## cTAGE family member 5 (Ctage5) in Mus musculus [H3BKL6]

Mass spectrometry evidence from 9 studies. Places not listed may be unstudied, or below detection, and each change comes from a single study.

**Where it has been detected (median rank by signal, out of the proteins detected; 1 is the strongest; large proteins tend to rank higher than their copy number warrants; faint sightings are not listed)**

MH22a cells — #1100 of 6300 (1 study)
NSC-34 cells — #1700 of 6300 (1 study)
left atrium — #1900 of 5500 (1 study)
right ventricle — #2000 of 5100 (1 study)
right atrium — #2100 of 5500 (1 study)
lung neutrophils — #2000 of 4200 (1 study)
N9 microglia — #2600 of 6300 (1 study)
cortical astrocytes — #3100 of 6500 (1 study)
iKras PDAC cells — #3300 of 5100 (1 study)

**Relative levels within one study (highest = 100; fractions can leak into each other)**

liver 100, kidney 51, brain 23

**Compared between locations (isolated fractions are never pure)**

kidney vs brain [Mus musculus]: 2.2× higher (n=2)
liver vs brain [Mus musculus]: 4.3× higher (n=2)

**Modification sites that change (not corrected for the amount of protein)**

S533 phosphorylation (H3BKL6): high KCl (56 mM, 5 min) vs low KCl (5.6 mM, 5 min) [cultured hippocampal neurons from mouse embryos (DIV21)]: 1.4× lower (n=4)
S576 phosphorylation (H3BKL6): high KCl (56 mM, 5 min) vs low KCl (5.6 mM, 5 min) [cultured hippocampal neurons from mouse embryos (DIV21)]: 1.5× lower (n=4)
S578 phosphorylation (H3BKH2): 32 °C vs 37 °C, both in 350 mOsm/l medium [quiescent primary lung fibroblasts from mice, grown to confluence in culture]: 1.5× lower (n=2)
S590 phosphorylation (H3BKH2): 32 °C vs 37 °C, both in 350 mOsm/l medium [quiescent primary lung fibroblasts from mice, grown to confluence in culture]: 1.4× higher (n=2)
S671 phosphorylation (H3BKH2): BCNU and auranofin (2 h) vs untreated, both without insulin [3T3-L1 adipocytes differentiated in culture from fibroblasts]: 1.8× higher (n=4)
S671 phosphorylation (H3BKH2): insulin stimulation vs no insulin, both untreated [3T3-L1 adipocytes differentiated in culture from fibroblasts]: 2.2× higher (n=4)